## PHIKZ278 (Q8SCN4) in Pseudomonas phage phiKZ

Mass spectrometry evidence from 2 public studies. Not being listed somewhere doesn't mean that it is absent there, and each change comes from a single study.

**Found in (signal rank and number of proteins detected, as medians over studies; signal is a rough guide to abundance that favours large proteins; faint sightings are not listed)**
- cultured cells (Pseudomonas aeruginosa with Pseudomonas phage phiKZ)	rank 510 of 3000 (2 studies, 210 to 820)

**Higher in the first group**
- Pseudomonas aeruginosa cells grown in culture; phiKZ infection (5 min) vs uninfected, without Juk: 5.6x (n=3)

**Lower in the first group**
- Pseudomonas aeruginosa cells grown in culture; Juk-expressing vs Juk-lacking cells, both infected with phiKZ for 5 min: 2.7x (n=3)